== Inhba (Inhibin beta A chain), Rattus norvegicus [P18331] ==

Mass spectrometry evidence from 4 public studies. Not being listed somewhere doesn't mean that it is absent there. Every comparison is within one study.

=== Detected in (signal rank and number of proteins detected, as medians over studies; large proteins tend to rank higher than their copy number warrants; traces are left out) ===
bone marrow mesenchymal stromal cells	no. 4400 of 7300 (1 study)

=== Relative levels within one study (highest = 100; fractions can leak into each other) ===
microvascular fragment spheroids 100

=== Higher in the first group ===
rat alveolar macrophage NR8383 cells | iE-DAP (24 h) vs untreated | quantified only in iE-DAP (n=4)

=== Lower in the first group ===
angiotumoroids of primary rat breast tumor cells co-cultured with adipose-derived microvascular fragments in low-attachment culture vs spheroids of rat adipose-derived microvascular fragments grown in low-attachment culture | angiotumoroid (tumor cells plus microvascular fragments) vs microvascular fragment spheroid | quantified only in MVF spheroid (n=4)
rat alveolar macrophage NR8383 cells | iE-DAP with CDX vs iE-DAP alone | 1.7× (n=4)

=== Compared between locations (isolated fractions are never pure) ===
femoral bone tissue of rats | defect callus with scaffold vs contralateral bone, non-diabetic rats, 21 days | 1.7× lower (n=4)